== Mycobacterium tuberculosis Possible beta-1,3-glucanase (Rv0315) ==

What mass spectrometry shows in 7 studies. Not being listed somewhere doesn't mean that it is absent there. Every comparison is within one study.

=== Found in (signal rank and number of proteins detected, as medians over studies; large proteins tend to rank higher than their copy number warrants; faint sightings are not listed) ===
  cultured cells | no. 310 of 2200 (6 studies, 160 to 470)

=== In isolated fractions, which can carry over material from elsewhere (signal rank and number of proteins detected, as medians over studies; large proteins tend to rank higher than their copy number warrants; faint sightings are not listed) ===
  cultured cells, culture medium | no. 110 of 730 (1 study)

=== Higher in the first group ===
  acid stress pH 4.5 vs pH 6.5, in culture filtrate of Mycobacterium tuberculosis clinical isolate S169 cultures: 4.6-fold (n=3)

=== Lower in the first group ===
  DETA/NO (20 h) vs untreated, in Mycobacterium tuberculosis H37Rv cultured in Middlebrook 7H9 broth: 3.3-fold (n=3)